# mnmG – tRNA uridine 5-carboxymethylaminomethyl modification enzyme MnmG in Proteus mirabilis [B4F0D8]

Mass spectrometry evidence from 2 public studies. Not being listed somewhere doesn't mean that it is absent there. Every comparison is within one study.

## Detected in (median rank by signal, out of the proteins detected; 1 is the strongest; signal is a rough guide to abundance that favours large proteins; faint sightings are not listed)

- cultured cells | rank 340 of 1700 (1 study)
- biofilm (Proteus mirabilis with Escherichia coli) | rank 1700 of 5300 (1 study)
- biofilm (Proteus mirabilis with Escherichia coli with Enterococcus faecalis) | rank 1800 of 5700 (1 study)
- biofilm (Proteus mirabilis with Enterococcus faecalis) | rank 1700 of 5000 (1 study)